## PEX16 (Peroxisomal membrane protein PEX16), Sus scrofa

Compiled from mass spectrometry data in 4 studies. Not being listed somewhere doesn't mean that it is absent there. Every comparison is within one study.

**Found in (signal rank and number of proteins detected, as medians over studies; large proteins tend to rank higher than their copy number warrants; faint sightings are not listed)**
- jejunum; #2100 of 3500 (1 study)
- anterior pituitary cells; #3500 of 6400 (1 study)
- liver; #3500 of 5600 (1 study)
- pancreatic ductal organoids; #4600 of 8300 (1 study)